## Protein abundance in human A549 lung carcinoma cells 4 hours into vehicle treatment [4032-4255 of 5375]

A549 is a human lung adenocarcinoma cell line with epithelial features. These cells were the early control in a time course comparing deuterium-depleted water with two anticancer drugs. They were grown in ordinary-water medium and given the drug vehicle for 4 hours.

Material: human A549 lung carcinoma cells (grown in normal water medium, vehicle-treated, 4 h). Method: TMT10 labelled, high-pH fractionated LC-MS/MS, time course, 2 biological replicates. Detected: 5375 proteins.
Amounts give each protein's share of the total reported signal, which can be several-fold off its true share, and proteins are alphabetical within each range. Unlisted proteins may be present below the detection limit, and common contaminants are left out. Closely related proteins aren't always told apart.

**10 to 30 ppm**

| gene name | accession | protein name |
| --- | --- | --- |
| AAAS | Q9NRG9 | Aladin |
| ABLIM1 | O14639 | Actin-binding LIM protein 1 |
| ACTR6 | Q9GZN1 | Actin-related protein 6 |
| AGRN | O00468 | Agrin |
| AGTRAP | Q6RW13 | Type-1 angiotensin II receptor-associated protein |
| AIDA | Q96BJ3 | Axin interactor, dorsalization-associated protein |
| AKR1C1 | Q04828 | Aldo-keto reductase family 1 member C1 |
| ALG8 | Q9BVK2 | Dolichyl pyrophosphate Glc1Man9GlcNAc2 alpha-1,3-glucosyltransferase |
| ANKRD28 | O15084 | Serine/threonine-protein phosphatase 6 regulatory ankyrin repeat subunit A |
| ARHGEF2 | Q92974 | Rho guanine nucleotide exchange factor 2 |
| ARL6IP6 | Q8N6S5 | ADP-ribosylation factor-like protein 6-interacting protein 6 |
| ASAP1 | Q9ULH1 | Arf-GAP with SH3 domain, ANK repeat and PH domain-containing protein 1 |
| ASB9 | Q96DX5 | Ankyrin repeat and SOCS box protein 9 |
| ASCC2 | Q9H1I8 | Activating signal cointegrator 1 complex subunit 2 |
| ASL | P04424 | Argininosuccinate lyase |
| ATG12 | O94817 | Ubiquitin-like protein ATG12 |
| ATRN | O75882 | Attractin |
| BCAR3 | O75815 | Breast cancer anti-estrogen resistance protein 3 |
| BRD2 | P25440 | Bromodomain-containing protein 2 |
| BRK1 | Q8WUW1 | Protein BRICK1 |
| BTF3L4 | Q96K17 | Transcription factor BTF3 homolog 4 |
| BUD13 | Q9BRD0 | BUD13 homolog |
| CACNA2D1 | P54289 | Voltage-dependent calcium channel subunit alpha-2/delta-1 |
| CAMSAP1 | Q5T5Y3 | Calmodulin-regulated spectrin-associated protein 1 |
| CANT1 | Q8WVQ1 | Soluble calcium-activated nucleotidase 1 |
| CARNMT1 | Q8N4J0 | Carnosine N-methyltransferase |
| CASTOR2 | A6NHX0 | Cytosolic arginine sensor for mTORC1 subunit 2 |
| CCPG1 | Q9ULG6 | Cell cycle progression protein 1 |
| CD81 | P60033 | CD81 antigen |
| CD99 | P14209 | CD99 antigen |
| CDC23 | Q9UJX2 | Cell division cycle protein 23 homolog |
| CDCA8 | Q53HL2 | Borealin |
| CDH1 | P12830 | Cadherin-1 |
| CEP41 | Q9BYV8 | Centrosomal protein of 41 kDa |
| CFAP298 | P57076 | Cilia- and flagella-associated protein 298 |
| CHID1 | Q9BWS9 | Chitinase domain-containing protein 1 |
| CHTF18 | Q8WVB6 | Chromosome transmission fidelity protein 18 homolog |
| CIAO2A | Q9H5X1 | Cytosolic iron-sulfur assembly component 2A |
| CINP | Q9BW66 | Cyclin-dependent kinase 2-interacting protein |
| COA4 | Q9NYJ1 | Cytochrome c oxidase assembly factor 4 homolog, mitochondrial |
| CPNE8/CPNE5 | Q86YQ8 | Copine-8 |
| CREBBP | Q92793 | CREB-binding protein |
| CRIM1 | Q9NZV1 | Cysteine-rich motor neuron 1 protein |
| CUEDC2 | Q9H467 | CUE domain-containing protein 2 |
| CUTA | O60888 | Protein CutA |
| CYTH1 | Q15438 | Cytohesin-1 |
| CYTH3 | O43739 | Cytohesin-3 |
| DAPK3 | O43293 | Death-associated protein kinase 3 |
| DBT | P11182 | Lipoamide acyltransferase component of branched-chain alpha-keto acid dehydrogenase complex, mitochondrial |
| DDX49 | Q9Y6V7 | Probable ATP-dependent RNA helicase DDX49 |
| DENND1A | Q8TEH3 | DENN domain-containing protein 1A |
| DHX32 | Q7L7V1 | Putative pre-mRNA-splicing factor ATP-dependent RNA helicase DHX32 |
| DHX35 | Q9H5Z1 | Probable ATP-dependent RNA helicase DHX35 |
| DNAH5 | Q8TE73 | Dynein axonemal heavy chain 5 |
| ELOVL5 | Q9NYP7 | Very long chain fatty acid elongase 5 |
| EPB41L5/EPB41L4B | Q9HCM4 | Band 4.1-like protein 5 |
| EPS8 | Q12929 | Epidermal growth factor receptor kinase substrate 8 |
| EXD2 | Q9NVH0 | Exonuclease 3'-5' domain-containing protein 2 |
| FAM114A1 | Q8IWE2 | Protein NOXP20 |
| FAM20B | O75063 | Glycosaminoglycan xylosylkinase |
| FAR1 | Q8WVX9 | Fatty acyl-CoA reductase 1 |
| FBXL18 | Q96ME1 | F-box/LRR-repeat protein 18 |
| FKBP2 | P26885 | Peptidyl-prolyl cis-trans isomerase FKBP2 |
| GABARAPL2 | P60520 | Gamma-aminobutyric acid receptor-associated protein-like 2 |
| GAMT | Q14353 | Guanidinoacetate N-methyltransferase |
| GGA3 | Q9NZ52 | ADP-ribosylation factor-binding protein GGA3 |
| GINS1 | Q14691 | DNA replication complex GINS protein PSF1 |
| GNGT1/GNG11 | P63211 | Guanine nucleotide-binding protein G(T) subunit gamma-T1 |
| GNL1 | P36915 | Guanine nucleotide-binding protein-like 1 |
| GNPNAT1 | Q96EK6 | Glucosamine 6-phosphate N-acetyltransferase |
| GOLGA7 | Q7Z5G4 | Golgin subfamily A member 7 |
| GPC1 | P35052 | Glypican-1 |
| GRB10 | Q13322 | Growth factor receptor-bound protein 10 |
| GTF2B | Q00403 | Transcription initiation factor IIB |
| GTF2H2C/GTF2H2 | Q6P1K8 | General transcription factor IIH subunit 2-like protein |
| HMGN3 | Q15651 | High mobility group nucleosome-binding domain-containing protein 3 |
| HMGN4 | O00479 | High mobility group nucleosome-binding domain-containing protein 4 |
| INTS7 | Q9NVH2 | Integrator complex subunit 7 |
| INTS9 | Q9NV88 | Integrator complex subunit 9 |
| IQGAP2 | Q13576 | Ras GTPase-activating-like protein IQGAP2 |
| ISG20L2 | Q9H9L3 | Interferon-stimulated 20 kDa exonuclease-like 2 |
| ITPK1 | Q13572 | Inositol-tetrakisphosphate 1-kinase |
| ITPRIP | Q8IWB1 | Inositol 1,4,5-trisphosphate receptor-interacting protein |
| IVD | P26440 | Isovaleryl-CoA dehydrogenase, mitochondrial |
| JAGN1 | Q8N5M9 | Protein jagunal homolog 1 |
| KANSL1 | Q7Z3B3 | KAT8 regulatory NSL complex subunit 1 |
| KIF14 | Q15058 | Kinesin-like protein KIF14 |
| KLHL11 | Q9NVR0 | Kelch-like protein 11 |
| KMT2A | Q03164 | Histone-lysine N-methyltransferase 2A |
| L2HGDH | Q9H9P8 | L-2-hydroxyglutarate dehydrogenase, mitochondrial |
| LAGE3 | Q14657 | EKC/KEOPS complex subunit LAGE3 |
| LAMTOR3 | Q9UHA4 | Ragulator complex protein LAMTOR3 |
| LLPH | Q9BRT6 | Protein LLP homolog |
| LMF2 | Q9BU23 | Lipase maturation factor 2 |
| LRRC8C | Q8TDW0 | Volume-regulated anion channel subunit LRRC8C |
| LRWD1 | Q9UFC0 | Leucine-rich repeat and WD repeat-containing protein 1 |
| LSM3 | P62310 | U6 snRNA-associated Sm-like protein LSm3 |
| LYN | P07948 | Tyrosine-protein kinase Lyn |
| LYSMD2 | Q8IV50 | LysM and putative peptidoglycan-binding domain-containing protein 2 |
| MARCHF5 | Q9NX47 | E3 ubiquitin-protein ligase MARCHF5 |
| MARK3 | P27448 | MAP/microtubule affinity-regulating kinase 3 |
| MCAT | Q8IVS2 | Malonyl-CoA-acyl carrier protein transacylase, mitochondrial |
| MEA1 | Q16626 | Male-enhanced antigen 1 |
| MELK | Q14680 | Maternal embryonic leucine zipper kinase |
| MICU1 | Q9BPX6 | Calcium uptake protein 1, mitochondrial |
| MLLT1 | Q03111 | Protein ENL |
| MLYCD | O95822 | Malonyl-CoA decarboxylase, mitochondrial |
| MMUT | P22033 | Methylmalonyl-CoA mutase, mitochondrial |
| MPV17 | P39210 | Mitochondrial inner membrane protein Mpv17 |
| MRPL18 | Q9H0U6 | Large ribosomal subunit protein uL18m |
| MRPL42 | Q9Y6G3 | Large ribosomal subunit protein mL42 |
| MTMR1 | Q13613 | Phosphatidylinositol-3-phosphate phosphatase MTMR1 |
| MTR | Q99707 | Methionine synthase |
| MVD | P53602 | Diphosphomevalonate decarboxylase |
| MYD88 | Q99836 | Myeloid differentiation primary response protein MyD88 |
| NCAPD3 | P42695 | Condensin-2 complex subunit D3 |
| NCAPH2 | Q6IBW4 | Condensin-2 complex subunit H2 |
| NDC80 | O14777 | Kinetochore protein NDC80 homolog |
| NDRG1 | Q92597 | Protein NDRG1 |
| NFIC | P08651 | Nuclear factor 1 C-type |
| NFKBIB | Q15653 | NF-kappa-B inhibitor beta |
| NGLY1 | Q96IV0 | Peptide-N(4)-(N-acetyl-beta-glucosaminyl)asparagine amidase |
| NIPSNAP3A | Q9UFN0 | Protein NipSnap homolog 3A |
| NOL12 | Q9UGY1 | Nucleolar protein 12 |
| NT5C3B | Q969T7 | 7-methylguanosine phosphate-specific 5'-nucleotidase |
| NT5E | P21589 | 5'-nucleotidase |
| NUDT15 | Q9NV35 | Nucleotide triphosphate diphosphatase NUDT15 |
| NUDT2 | P50583 | Bis(5'-nucleosyl)-tetraphosphatase [asymmetrical] |
| OFD1 | O75665 | Centriole and centriolar satellite protein OFD1 |
| P3H2 | Q8IVL5 | Prolyl 3-hydroxylase 2 |
| PEG10 | Q86TG7 | Retrotransposon-derived protein PEG10 |
| PEX5 | P50542 | Peroxisomal targeting signal 1 receptor |
| PKP4 | Q99569 | Plakophilin-4 |
| PLEKHA6 | Q9Y2H5 | Pleckstrin homology domain-containing family A member 6 |
| PMS1 | P54277 | PMS1 protein homolog 1 |
| PNPLA4 | P41247 | Patatin-like phospholipase domain-containing protein 4 |
| POLR2I | P36954 | DNA-directed RNA polymerase II subunit RPB9 |
| POMP | Q9Y244 | Proteasome maturation protein |
| PPIP5K2 | O43314 | Inositol hexakisphosphate and diphosphoinositol-pentakisphosphate kinase 2 |
| PPP1R12C | Q9BZL4 | Protein phosphatase 1 regulatory subunit 12C |
| PRAF2 | O60831 | PRA1 family protein 2 |
| PTAR1 | Q7Z6K3 | Protein prenyltransferase alpha subunit repeat-containing protein 1 |
| PTBP3 | O95758 | Polypyrimidine tract-binding protein 3 |
| R3HCC1 | Q9Y3T6 | R3H and coiled-coil domain-containing protein 1 |
| RAB12 | Q6IQ22 | Ras-related protein Rab-12 |
| RAB3D | O95716 | Ras-related protein Rab-3D |
| RABEP2 | Q9H5N1 | Rab GTPase-binding effector protein 2 |
| RABL2B/RABL2A | Q9UNT1 | Rab-like protein 2B |
| RAI1 | Q7Z5J4 | Retinoic acid-induced protein 1 |
| RB1CC1 | Q8TDY2 | RB1-inducible coiled-coil protein 1 |
| RBFOX2/RBFOX1 | O43251 | RNA binding protein fox-1 homolog 2 |
| RBPMS | Q93062 | RNA-binding protein with multiple splicing |
| RGPD5/RGPD8 | Q99666 | RANBP2-like and GRIP domain-containing protein 5/6 |
| RIC8B | Q9NVN3 | Chaperone Ric-8B |
| RINT1 | Q6NUQ1 | RAD50-interacting protein 1 |
| RNF2 | Q99496 | E3 ubiquitin-protein ligase RING2 |
| RNF31 | Q96EP0 | E3 ubiquitin-protein ligase RNF31 |
| RPAIN | Q86UA6 | RPA-interacting protein |
| RPF1 | Q9H9Y2 | Ribosome production factor 1 |
| RPS6KB1 | P23443 | Ribosomal protein S6 kinase beta-1 |
| RRAGC/RRAGD | Q9HB90 | Ras-related GTP-binding protein C |
| RSPRY1 | Q96DX4 | RING finger and SPRY domain-containing protein 1 |
| RUSF1 | Q96GQ5 | RUS family member 1 |
| SARG | Q9BW04 | Specifically androgen-regulated gene protein |
| SCML2 | Q9UQR0 | Sex comb on midleg-like protein 2 |
| SCRN3 | Q0VDG4 | Secernin-3 |
| SDSL | Q96GA7 | Serine dehydratase-like |
| SEC22A | Q96IW7 | Vesicle-trafficking protein SEC22a |
| SELENOF | O60613 | Selenoprotein F |
| SELENOK | Q9Y6D0 | Selenoprotein K |
| SEPHS2 | Q99611 | Selenide, water dikinase 2 |
| SHB | Q15464 | SH2 domain-containing adapter protein B |
| SHKBP1 | Q8TBC3 | SH3KBP1-binding protein 1 |
| SKA1 | Q96BD8 | SKA complex subunit 1 |
| SKA2 | Q8WVK7 | Spindle and kinetochore-associated protein 2 |
| SLC33A1 | O00400 | Acetyl-coenzyme A transporter 1 |
| SLC39A7 | Q92504 | Zinc transporter SLC39A7 |
| SMTN | P53814 | Smoothelin |
| SNAPIN | O95295 | SNARE-associated protein Snapin |
| SNUPN | O95149 | Snurportin-1 |
| SPEN | Q96T58 | Msx2-interacting protein |
| SPG7 | Q9UQ90 | Mitochondrial inner membrane m-AAA protease component paraplegin |
| SRR | Q9GZT4 | Serine racemase |
| SRSF4 | Q08170 | Serine/arginine-rich splicing factor 4 |
| STRN4 | Q9NRL3 | Striatin-4 |
| STX3 | Q13277 | Syntaxin-3 |
| SULT2B1 | O00204 | Sulfotransferase 2B1 |
| SUN2 | Q9UH99 | SUN domain-containing protein 2 |
| TAB1 | Q15750 | TGF-beta-activated kinase 1 and MAP3K7-binding protein 1 |
| TAOK3 | Q9H2K8 | Serine/threonine-protein kinase TAO3 |
| TGFB1 | P01137 | Transforming growth factor beta-1 proprotein |
| TMED5 | Q9Y3A6 | Transmembrane emp24 domain-containing protein 5 |
| TMEM223 | A0PJW6 | Transmembrane protein 223 |
| TNFAIP8 | O95379 | Tumor necrosis factor alpha-induced protein 8 |
| TNRC6B | Q9UPQ9 | Trinucleotide repeat-containing gene 6B protein |
| TOR4A | Q9NXH8 | Torsin-4A |
| TPBG | Q13641 | Trophoblast glycoprotein |
| TRAPPC1 | Q9Y5R8 | Trafficking protein particle complex subunit 1 |
| TRIM4 | Q9C037 | E3 ubiquitin-protein ligase TRIM4 |
| TRIM5 | Q9C035 | Tripartite motif-containing protein 5 |
| TRIM56 | Q9BRZ2 | E3 ubiquitin-protein ligase TRIM56 |
| TRIML2 | Q8N7C3 | Probable E3 ubiquitin-protein ligase TRIML2 |
| TSPAN4 | O14817 | Tetraspanin-4 |
| TTC9C | Q8N5M4 | Tetratricopeptide repeat protein 9C |
| TTF2 | Q9UNY4 | Transcription termination factor 2 |
| TUBB4A | P04350 | Tubulin beta-4A chain |
| UBASH3B | Q8TF42 | Ubiquitin-associated and SH3 domain-containing protein B |
| UBE2D1/UBE2D4 | P51668 | Ubiquitin-conjugating enzyme E2 D1 |
| UBE2Q1/UBE2Q2 | Q7Z7E8 | Ubiquitin-conjugating enzyme E2 Q1 |
| UBR1 | Q8IWV7 | E3 ubiquitin-protein ligase UBR1 |
| UFSP2 | Q9NUQ7 | Ufm1-specific protease 2 |
| USP4 | Q13107 | Ubiquitin carboxyl-terminal hydrolase 4 |
| USP48 | Q86UV5 | Ubiquitin carboxyl-terminal hydrolase 48 |
| VEZT | Q9HBM0 | Vezatin |
| VIPAS39 | Q9H9C1 | Spermatogenesis-defective protein 39 homolog |
| VMA21 | Q3ZAQ7 | Vacuolar ATPase assembly integral membrane protein VMA21 |
| XPC | Q01831 | DNA repair protein complementing XP-C cells |
| XXYLT1 | Q8NBI6 | Xyloside xylosyltransferase 1 |
| YBEY | P58557 | Endoribonuclease YbeY |
| YRDC | Q86U90 | Threonylcarbamoyl-AMP synthase |
| ZC3HAV1L | Q96H79 | Zinc finger CCCH-type antiviral protein 1-like |
| ZFAND5 | O76080 | AN1-type zinc finger protein 5 |
| ZMIZ1/ZMIZ2 | Q9ULJ6 | Zinc finger MIZ domain-containing protein 1 |
| ZNF428 | Q96B54 | Zinc finger protein 428 |